== Danio rerio adarb1b (Double-stranded RNA-specific editase 1 isoform X1) ==

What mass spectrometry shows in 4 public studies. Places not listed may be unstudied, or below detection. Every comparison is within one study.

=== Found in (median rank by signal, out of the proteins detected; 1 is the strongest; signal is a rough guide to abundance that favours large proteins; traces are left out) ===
larva: no. 2000 of 6000 (1 study)
embryo: no. 3500 of 7700 (1 study)
PAC2 cells: no. 3400 of 6400 (1 study)
larval trunk: no. 3900 of 6800 (1 study)